abs (ATP-dependent RNA helicase abstrakt), Drosophila melanogaster

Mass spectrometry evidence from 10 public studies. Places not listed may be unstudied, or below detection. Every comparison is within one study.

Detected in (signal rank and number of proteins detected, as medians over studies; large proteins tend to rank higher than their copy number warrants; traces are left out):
  prepupa | no. 1100 of 6900 (1 study)
  larva | no. 2000 of 5100 (2 studies, 1400 to 2600)
  S2R+ cells | no. 2700 of 4200 (1 study)
  head | no. 3600 of 5800 (2 studies, 3200 to 4000)

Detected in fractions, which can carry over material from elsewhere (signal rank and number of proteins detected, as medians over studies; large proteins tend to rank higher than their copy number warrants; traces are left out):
  embryo, nucleus | no. 780 of 3600 (1 study)
  L2-4 cells, final pellet | no. 940 of 3300 (1 study)

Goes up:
  P. entomophila infection (16 h) vs uninfected [dissected guts of adult female Drosophila melanogaster]: 1.7x (n=5)

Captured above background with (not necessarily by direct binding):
  FLAG-HA-dSetDB1 pull-down vs control pull-down [anti-FLAG pull-downs from nuclear extracts of Drosophila melanogaster early embryos]: quantified only in dSetDB1 wild-type (n=3)
  formaldehyde crosslinked vs non-crosslinked [oligo-dT polyA+ RNA pull-downs from Drosophila S2 cells]: 8.6x (n=3)